# NPLOC4, NPL4 homolog, ubiquitin recognition factor in Chlorocebus sabaeus

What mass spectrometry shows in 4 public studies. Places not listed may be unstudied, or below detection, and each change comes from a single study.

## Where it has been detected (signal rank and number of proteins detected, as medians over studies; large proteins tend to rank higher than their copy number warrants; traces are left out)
COS-7 cells  no. 1100 of 7900 (1 study)
Vero E6 cells (Chlorocebus sabaeus with Severe acute respiratory syndrome coronavirus 2)  no. 810 of 4400 (3 studies, 590 to 1800)
Vero E6 cells  no. 1200 of 5100 (2 studies, 480 to 1900)